== rhi-1 (Probable rho GDP-dissociation inhibitor), Caenorhabditis elegans ==

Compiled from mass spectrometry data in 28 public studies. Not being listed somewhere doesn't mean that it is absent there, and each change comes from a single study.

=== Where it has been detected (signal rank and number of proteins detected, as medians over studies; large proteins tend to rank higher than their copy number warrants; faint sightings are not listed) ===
dauer larva; rank 720 of 3100 (1 study)
L4 larva; rank 1300 of 6000 (1 study)
whole organism; rank 1300 of 4100 (6 studies, 760 to 1800)
larva; rank 1200 of 3300 (1 study)
whole animal; rank 1500 of 4700 (4 studies, 790 to 1900)
whole body; rank 1600 of 5100 (8 studies, middle half 830 to 1900)
gravid adult; rank 1300 of 3400 (1 study)
intestine; rank 1200 of 2100 (1 study)
embryo; rank 1200 of 1900 (1 study)
young adult; rank 2000 of 5200 (2 studies, 1600 to 2500)
gonad; rank 1700 of 2500 (1 study)

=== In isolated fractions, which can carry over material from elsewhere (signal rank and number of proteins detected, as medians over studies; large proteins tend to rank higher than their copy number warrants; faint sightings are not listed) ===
whole-animal lysate, soluble fraction; rank 610 of 4000 (1 study)

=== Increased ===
adult day 5 vs adult day 1 [single whole adult Caenorhabditis elegans worms]: 1.7-fold (n=11)
day 6 vs day 0, wild type [insoluble protein aggregates from Caenorhabditis elegans]: 1.9-fold (n=3)
added Sip1 vs no added chaperone [insoluble fraction of lysate from non-synchronized hsp-17 deletion Caenorhabditis elegans heated at 37 °C]: 5.1-fold (n=4)
day 5 vs day 1 of adulthood, wild type [whole adult C. elegans worms]: 1.5-fold (n=4)

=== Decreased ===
L3 larvae (exiting dauer) vs dauer larvae [whole daf-2(e1370) mutant Caenorhabditis elegans larvae]: 2.9-fold (n=3)

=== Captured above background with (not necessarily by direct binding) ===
DAF-16::TurboID pull-down vs control line pull-down, wild-type background [streptavidin pull-downs of biotinylated proteins from whole Caenorhabditis elegans animals]: quantified only in DAF-16 wild type (n=3)
DAF-16::TurboID pull-down in daf-2(e1370) vs control line pull-down [streptavidin pull-downs of biotinylated proteins from whole Caenorhabditis elegans animals]: quantified only in DAF-16 daf-2 (n=3)

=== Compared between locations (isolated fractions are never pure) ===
gonad vs intestine, single-worm tissue [Caenorhabditis elegans]: 2.1-fold lower (n=6)